Danio rerio pak1ip1, p21-activated protein kinase-interacting protein 1-like

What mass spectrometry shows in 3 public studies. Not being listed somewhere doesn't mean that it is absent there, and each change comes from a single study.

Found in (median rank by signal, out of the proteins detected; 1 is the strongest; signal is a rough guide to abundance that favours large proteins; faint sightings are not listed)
  liver  no. 2500 of 5200 (1 study)
  larval trunk  no. 3300 of 6800 (1 study)
  PAC2 cells  no. 3700 of 6400 (1 study)

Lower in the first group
  zebrafish PAC2 embryonic cell line cultured cells; day 14 (stationary phase) vs day 8 (exponential phase): 1.9-fold (n=4)
  zebrafish PAC2 embryonic cell line cultured cells; day 28 (late stationary phase) vs day 4 (early exponential phase): 2.1-fold (n=3)
  zebrafish PAC2 embryonic cell line cultured cells; day 18 (early stationary phase) vs day 7 (mid-exponential phase): 1.9-fold (n=3)